**Integrin alpha-PS3 (scb) in Drosophila melanogaster**

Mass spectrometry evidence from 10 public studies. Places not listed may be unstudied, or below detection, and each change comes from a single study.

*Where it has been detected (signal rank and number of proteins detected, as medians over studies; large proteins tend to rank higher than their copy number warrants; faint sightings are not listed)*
midgut | rank 220 of 1400 (3 studies, 140 to 620)
male accessory gland | rank 560 of 1500 (1 study)
prepupa | rank 1400 of 6900 (1 study)
larva | rank 1400 of 5100 (2 studies, 930 to 1900)
testis | rank 2200 of 5700 (1 study)
head | rank 3300 of 5800 (2 studies, 2700 to 4000)

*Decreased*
additional heterozygous Xrp1 M2-73 mutation vs RpS3 heterozygous mutant alone — wing imaginal discs of third-instar larvae of Drosophila melanogaster — 1.5-fold (n=3)